RBP1, Retinol-binding protein 1 in Homo sapiens (entries 1 to 259 of 519)

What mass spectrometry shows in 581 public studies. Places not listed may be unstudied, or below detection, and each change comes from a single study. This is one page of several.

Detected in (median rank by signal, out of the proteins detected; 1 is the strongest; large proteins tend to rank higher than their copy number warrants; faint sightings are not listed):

• differentiated SH-SY5Y cells — rank 25 of 1300 (1 study)
• iPSC-derived dopaminergic neurons — rank 79 of 8800 (1 study)
• teratoma — rank 63 of 3400 (1 study)
• SW480 cells — rank 91 of 6500 (9 studies, middle half 60 to 260)
• iPSC-derived podocytes — rank 69 of 3400 (1 study)
• granulosa cells — rank 82 of 4000 (4 studies, 43 to 130)
• retinal pigment epithelium — rank 110 of 7100 (1 study)
• stem cell-derived islets — rank 100 of 4700 (1 study)
• anterior lens capsule — rank 130 of 5500 (1 study)
• iPSC-derived retinal pigment epithelium — rank 160 of 7600 (1 study)
• iPSC-derived midbrain dopaminergic neurons — rank 160 of 6800 (2 studies, 110 to 200)
• ovary — rank 120 of 3600 (2 studies, 75 to 160)
• SK-N-BE(2)-C cells — rank 140 of 4700 (1 study)
• telencephalic organoids — rank 180 of 5900 (1 study)
• induced neurons — rank 180 of 5900 (5 studies, 36 to 1100)
• double-positive cells — rank 190 of 5800 (1 study)
• neurons — rank 200 of 5800 (1 study)
• exocrine pancreas — rank 220 of 5800 (2 studies, 7 to 430)
• SH-SY5Y cells — rank 250 of 7100 (16 studies, middle half 150 to 500)
• HPAF-II cells — rank 160 of 2700 (3 studies, 99 to 240)
• iPSC-derived midbrain progenitor cells — rank 300 of 6700 (1 study)
• NBL-S cells — rank 240 of 3900 (1 study)
• stem cell-derived cardiomyocyte aggregates — rank 250 of 4000 (1 study)
• KURAMOCHI cells — rank 290 of 5100 (1 study)
• exocrine pancreas parenchyma — rank 320 of 5900 (1 study)
• colon cancer cells — rank 320 of 6100 (1 study)
• medulloblastoma — rank 400 of 7700 (2 studies, 280 to 510)
• OVSAHO cells — rank 330 of 5000 (1 study)
• NCI-H660 cells — rank 450 of 9500 (1 study)
• iPSC-derived astrocytes — rank 390 of 6900 (3 studies, 64 to 690)
• SW620 cells — rank 340 of 5000 (6 studies, 240 to 870)
• liver endothelial cells — rank 450 of 8400 (1 study)
• frontal lobe — rank 270 of 3000 (1 study)
• brainstem organoids — rank 280 of 3000 (1 study)
• follicular fluid — rank 130 of 590 (2 studies, 120 to 140)
• SK-N-BE(2) cells — rank 440 of 6600 (2 studies, 390 to 500)
• pancreatic islets — rank 380 of 4700 (3 studies, 260 to 640)
• neuroblastoma cells — rank 350 of 3800 (1 study)
• SK-N-BE(2) cells (Homo sapiens with Human alphaherpesvirus 3) — rank 420 of 5600 (1 study)
• medulloblastoma tumor — rank 530 of 8300 (1 study)
• endometrium — rank 390 of 4000 (1 study)
• BE(2)-C cells — rank 460 of 5400 (2 studies, 240 to 690)
• cerebral organoids — rank 470 of 5400 (9 studies, middle half 310 to 1100)
• HCC1937 cells — rank 420 of 4100 (1 study)
• choroid plexus organoids — rank 550 of 6300 (1 study)
• ERα-CALUX cells — rank 480 of 4700 (1 study)
• Purkinje cells — rank 440 of 3400 (1 study)
• differentiated neural progenitor cells — rank 600 of 5900 (1 study)
• brainstem — rank 500 of 4000 (1 study)
• low-grade serous ovarian carcinoma cell lines — rank 590 of 5500 (1 study)
• metastatic pancreatic ductal adenocarcinoma tumor — rank 680 of 7000 (1 study)
• MDA-MB-468 cells — rank 680 of 6700 (3 studies, 470 to 930)
• bronchial epithelial cells (Homo sapiens with Severe acute respiratory syndrome coronavirus 2) — rank 640 of 5400 (1 study)
• pancreas — rank 520 of 3600 (6 studies, 500 to 1300)
• pancreatic β-like cell spheroids — rank 430 of 2400 (1 study)
• iPSC-derived myoblasts — rank 700 of 5700 (1 study)
• adrenal gland — rank 730 of 6300 (3 studies, 220 to 1500)
• SW480 and SW620 cells — rank 560 of 3700 (1 study)
• ovarian tumor — rank 810 of 7300 (3 studies, 460 to 930)
• bronchial epithelial cells (Homo sapiens with Severe acute respiratory syndrome-related coronavirus) — rank 700 of 5400 (1 study)
• pancreatic duct-like organoids — rank 620 of 4200 (1 study)
• cortical neurons — rank 460 of 2200 (1 study)
• SW1990 cells — rank 840 of 7000 (1 study)
• neural progenitor cells — rank 640 of 4000 (6 studies, 92 to 2700)
• substantia nigra — rank 710 of 4800 (3 studies, 420 to 3400)
• iPSC-derived neural cells — rank 930 of 8300 (1 study)
• KCNR cells — rank 960 of 8700 (1 study)
• ovarian carcinoma — rank 690 of 4400 (1 study)
• U2OS cells — rank 770 of 5200 (18 studies, middle half 560 to 1100)
• QH cells — rank 640 of 3500 (1 study)
• myotubes — rank 780 of 4800 (1 study)
• bronchial epithelial cells — rank 830 of 5500 (1 study)
• lens — rank 340 of 880 (2 studies, 240 to 430)
• glioblastoma tumor — rank 640 of 3100 (1 study)
• cortical organoids — rank 790 of 4800 (5 studies, 390 to 3400)
• DAOY cells — rank 960 of 7000 (1 study)
• embryoid bodies — rank 980 of 7200 (1 study)
• retina — rank 750 of 4100 (2 studies, 590 to 900)
• head and neck squamous cell carcinoma tumor — rank 1100 of 9200 (1 study)
• liver metastasis — rank 980 of 7000 (1 study)
• SK-N-SH cells (Homo sapiens with West Nile virus) — rank 680 of 3200 (1 study)
• dental pulp — rank 350 of 870 (1 study)
• kidney organoids — rank 740 of 3800 (2 studies, 260 to 1200)
• luminal progenitor cells — rank 930 of 5800 (1 study)
• SK-N-SH cells (Homo sapiens with Japanese encephalitis virus) — rank 700 of 3200 (1 study)
• iPSC-derived skeletal muscle cells — rank 420 of 1200 (1 study)
• SK-N-SH cells (Homo sapiens with Severe acute respiratory syndrome coronavirus 2) — rank 850 of 4600 (1 study)
• SK-N-SH cells — rank 720 of 3300 (1 study)
• iPSC-derived cardiomyocytes — rank 860 of 4600 (8 studies, middle half 500 to 1100)
• neural stem cells — rank 1200 of 8400 (2 studies, 580 to 1800)
• aqueous humor — rank 460 of 1300 (2 studies, 390 to 530)
• blood — rank 390 of 950 (1 study)
• dentate gyrus — rank 900 of 4900 (1 study)
• CFPAC-1 cells — rank 600 of 2200 (2 studies, 300 to 900)
• menstrual blood-derived mesenchymal stem cells — rank 480 of 1300 (1 study)
• iPSC-derived cardiac cells — rank 1100 of 6800 (1 study)
• cerebellum — rank 820 of 3700 (5 studies, 580 to 1200)
• cerebellar cortex — rank 520 of 1500 (1 study)
• entorhinal cortex — rank 940 of 4800 (1 study)
• adrenal medulla — rank 680 of 2400 (1 study)
• pancreatic stroma — rank 1000 of 5300 (1 study)
• germinal vesicle oocytes — rank 1100 of 6000 (1 study)
• tumor interstitial fluid — rank 680 of 2200 (1 study)
• HCT116 cells — rank 1100 of 5300 (33 studies, middle half 870 to 1400)
• skin organoid epidermis — rank 1300 of 7100 (1 study)
• liver — rank 1100 of 4700 (19 studies, middle half 710 to 1600)
• iPSC-derived neurons — rank 1300 of 6800 (6 studies, 140 to 2000)
• jejunal enteroids — rank 1300 of 6700 (1 study)
• blood outgrowth endothelial cells — rank 1500 of 8300 (1 study)
• cerebral cortex — rank 1200 of 5500 (4 studies, 960 to 2600)
• dorsolateral prefrontal cortex — rank 860 of 2800 (1 study)
• lentoid bodies — rank 1500 of 8700 (1 study)
• glioblastoma cells — rank 1400 of 6800 (4 studies, 570 to 2200)
• meningioma — rank 600 of 1300 (2 studies, 190 to 1000)
• NCI-H292 cells — rank 1300 of 6000 (1 study)
• pancreatic tumor — rank 1200 of 5100 (4 studies, 840 to 1400)
• MAST109 cells — rank 1600 of 8700 (1 study)
• OE33 cells — rank 1200 of 4600 (2 studies, 410 to 1900)
• organotypic epidermis — rank 1400 of 6700 (1 study)
• pancreatic cancer cell lines — rank 1000 of 3500 (1 study)
• COR-L24 cells — rank 1600 of 8500 (1 study)
• tear fluid — rank 970 of 3100 (4 studies, 420 to 1200)
• cardiac organoids — rank 1300 of 5200 (2 studies)
• VL-17A cells — rank 1400 of 6100 (1 study)
• iris — rank 940 of 2800 (1 study)
• medulla oblongata — rank 970 of 2900 (1 study)
• enteroids — rank 1400 of 6300 (1 study)
• astrocytes — rank 1300 of 4800 (2 studies, 1000 to 1500)
• uterine fluid — rank 910 of 2400 (1 study)
• aortic valve — rank 1100 of 3800 (1 study)
• brain organoids (Homo sapiens with Oropouche virus) — rank 1300 of 5200 (1 study)
• Mast97 cells — rank 1800 of 8700 (1 study)
• paraganglioma — rank 1100 of 3500 (1 study)
• frontal cortex — rank 1200 of 4100 (3 studies, 830 to 1600)
• hepatic progenitor cells — rank 1100 of 3400 (1 study)
• lateral ganglionic eminence — rank 530 of 770 (1 study)
• Ewing sarcoma xenograft tumors (Homo sapiens with Mus musculus) — rank 1400 of 5600 (1 study)
• CA1 region of hippocampus — rank 1400 of 5300 (1 study)
• white matter — rank 990 of 2600 (5 studies, 660 to 1700)
• NCI-H1650 cells — rank 1100 of 3300 (1 study)
• mitral valve — rank 1100 of 3000 (1 study)
• olfactory bulb — rank 1100 of 3000 (2 studies, 880 to 1300)
• pluripotent stem cell-derived neurons — rank 1300 of 4100 (1 study)
• oral squamous cell carcinoma — rank 1400 of 4600 (1 study)
• TT cells — rank 1800 of 8100 (1 study)
• amygdala — rank 860 of 1700 (1 study)
• keratinocytes — rank 1300 of 3900 (4 studies, 970 to 2800)
• midbrain organoids — rank 1700 of 6300 (1 study)
• hepatocyte-like cells — rank 1200 of 3300 (1 study)
• testis — rank 1300 of 3900 (2 studies, 1200 to 1400)
• nasal mucosa — rank 1300 of 4000 (1 study)
• H1792 cells — rank 1100 of 2900 (1 study)
• femoral artery — rank 1300 of 3600 (1 study)
• astrocytes (Homo sapiens with Severe acute respiratory syndrome coronavirus 2) — rank 1600 of 5600 (1 study)
• Huh7 xenograft tumor (Homo sapiens with Mus musculus) — rank 1400 of 4400 (1 study)
• lung — rank 1900 of 7300 (4 studies, 1000 to 5200)
• dermal microvascular endothelial cells — rank 1800 of 6500 (1 study)
• amniotic fluid — rank 910 of 1700 (2 studies, 870 to 950)
• gastric tumor stroma — rank 870 of 1500 (1 study)
• urinary bladder — rank 1500 of 4600 (1 study)
• 2-cell embryo — rank 1700 of 6100 (1 study)
• perirhinal cortex — rank 1600 of 4900 (1 study)
• aortic endothelial cells — rank 2100 of 8600 (1 study)
• pluripotent stem cells — rank 1700 of 5600 (1 study)
• skin tumor — rank 1900 of 6500 (1 study)
• intestinal epithelial cell monolayers — rank 1700 of 5500 (1 study)
• right atrium — rank 1700 of 5200 (2 studies, 1500 to 1900)
• oocytes — rank 1000 of 1900 (1 study)
• left atrium — rank 1800 of 5300 (1 study)
• H9 embryonic stem cells — rank 1700 of 4600 (1 study)
• hippocampus — rank 1600 of 4100 (4 studies, 860 to 1900)
• NT2 cells — rank 1900 of 6100 (2 studies, 1500 to 2300)
• Ishikawa cells — rank 1600 of 3900 (1 study)
• HAP1 cells — rank 2100 of 7000 (11 studies, middle half 1700 to 2500)
• decidua — rank 1100 of 1900 (1 study)
• meninges — rank 1200 of 2400 (1 study)
• DKFZ-BT66 cells — rank 1900 of 5700 (1 study)
• breast — rank 2100 of 6600 (2 studies, 2000 to 2100)
• bone marrow plasma cells — rank 1400 of 2800 (1 study)
• astrocytes (Homo sapiens with Human immunodeficiency virus 1 with Severe acute respiratory syndrome coronavirus 2) — rank 1900 of 5600 (1 study)
• induced pluripotent stem cells — rank 2200 of 7500 (12 studies, middle half 1600 to 2600)
• pancreatic neuroendocrine neoplasm — rank 2200 of 7000 (1 study)
• mammary xenograft tumor (Homo sapiens with Mus musculus) — rank 2300 of 8100 (1 study)
• brain — rank 1700 of 4500 (2 studies, 1600 to 1900)
• olfactory mucosa — rank 1500 of 3300 (1 study)
• MDA-MB-415 cells — rank 1700 of 4000 (1 study)
• kidney tubular epithelial cells — rank 2500 of 9200 (1 study)
• left ventricle — rank 1900 of 5000 (5 studies, 1600 to 3500)
• embryonic stem cells — rank 2200 of 7100 (4 studies, 690 to 3300)
• DKFZ-BT40 cells — rank 2000 of 5600 (1 study)
• iPSC-derived cortical neurons — rank 2000 of 5500 (2 studies, 1500 to 2500)
• iPSC-derived cardiomyocyte differentiation culture — rank 1800 of 4400 (1 study)
• breast tumor — rank 1700 of 3700 (4 studies, 450 to 2100)
• HPNE cells — rank 1900 of 4900 (1 study)
• right atrial appendage — rank 1700 of 3900 (1 study)
• ChiPS4 cells — rank 1700 of 3900 (1 study)
• pheochromocytoma cells — rank 1700 of 3600 (1 study)
• iPSC-derived neuronal cells — rank 2500 of 7600 (1 study)
• hippocampal graft (Homo sapiens with Mus musculus) — rank 2500 of 7600 (1 study)
• Capan-2 cells — rank 1700 of 3700 (2 studies, 1300 to 2200)
• skeletal muscle — rank 1500 of 2700 (4 studies, 1300 to 1800)
• Huh7 cells — rank 2600 of 8200 (5 studies, 1800 to 4700)
• craniopharyngioma — rank 2100 of 5300 (1 study)
• rectal cancer — rank 1800 of 4000 (1 study)
• ileum — rank 1700 of 3500 (1 study)
• GSC456 glioblastoma stem cells — rank 2500 of 7000 (1 study)
• cardiac endothelial cells — rank 2700 of 8400 (1 study)
• jejunal mucosa — rank 2400 of 6400 (1 study)
• pancreatic tumor stroma — rank 1300 of 1900 (1 study)
• colorectal cancer organoids — rank 2400 of 6300 (2 studies, 1500 to 3200)
• iPSC-derived endothelial cells — rank 2500 of 6700 (1 study)
• cortical plate — rank 1500 of 2600 (1 study)
• SK-MEL-147 cells — rank 2700 of 8000 (1 study)
• cardiac microtissue — rank 1700 of 3300 (1 study)
• iPSC-derived cardioids — rank 2100 of 4600 (1 study)
• sensorimotor cortex — rank 1700 of 3200 (1 study)
• RPE1 cells — rank 2000 of 4200 (2 studies, 1900 to 2100)
• lymph node — rank 1400 of 2000 (1 study)
• tumor — rank 2400 of 6200 (1 study)
• iPSC-derived macrophages — rank 2100 of 4500 (2 studies, 1300 to 2900)
• heart — rank 1800 of 3500 (2 studies, 1300 to 2400)
• ARPE-19 cells — rank 2600 of 6600 (2 studies, 740 to 4400)
• SU.86.86 cells — rank 2800 of 7900 (1 study)
• premotor cortex — rank 1900 of 3700 (1 study)
• CHME3 cells — rank 2000 of 3800 (1 study)
• RD cells (Homo sapiens with Enterovirus A71) — rank 1600 of 2600 (1 study)
• skin — rank 2200 of 4700 (5 studies, 250 to 3400)
• kidney — rank 2000 of 3900 (5 studies, 1200 to 4000)
• pancreatic ductal adenocarcinoma xenograft (Homo sapiens with Mus musculus) — rank 1700 of 2800 (1 study)
• stem cell-derived cerebral organoids — rank 2400 of 5600 (1 study)
• kidney tubulointerstitium — rank 2700 of 6800 (1 study)
• prefrontal cortex — rank 2300 of 5100 (2 studies, 470 to 4100)
• left ventricle myocardium — rank 1700 of 2800 (1 study)
• liver sinusoidal endothelial cells — rank 2700 of 6800 (1 study)
• SCaBER cells — rank 2400 of 5400 (1 study)
• myocardium — rank 2600 of 6000 (1 study)
• high-grade glioma — rank 2300 of 4600 (1 study)
• thoracic aorta — rank 2800 of 6800 (1 study)
• kidney cortex — rank 2700 of 6200 (1 study)
• fibroblastic foci — rank 1800 of 2700 (1 study)
• esophagus — rank 2600 of 5900 (2 studies, 2400 to 2900)
• hESC-derived organoids — rank 2900 of 7200 (1 study)
• colon submucosa/wall — rank 1900 of 3000 (1 study)
• middle temporal gyrus — rank 2000 of 3200 (1 study)
• bile duct — rank 2400 of 4600 (1 study)
• HEK293 cells — rank 3000 of 7300 (19 studies, middle half 1800 to 4100)
• right ventricle myocardium — rank 1800 of 2600 (1 study)
• gastric cancer cell lines — rank 3100 of 7500 (1 study)
• mesenchymal stem cells — rank 2100 of 3300 (1 study)
• myoblasts — rank 2100 of 3400 (1 study)
• HEK293 Flp-In cells — rank 3300 of 8400 (1 study)
• myoblasts (Homo sapiens with Zika virus) — rank 2100 of 3300 (1 study)
• endothelial colony forming cells — rank 3300 of 8300 (1 study)
• brain endothelial cells — rank 3400 of 8500 (1 study)
• pleura — rank 2700 of 5500 (1 study)
• carotid atherosclerotic plaque — rank 2500 of 4400 (1 study)
• HEK293T cells — rank 3100 of 6700 (20 studies, middle half 2400 to 3600)
• lung tumor — rank 2800 of 5700 (4 studies, 1600 to 3300)
• 2102Ep cells — rank 2100 of 3200 (1 study)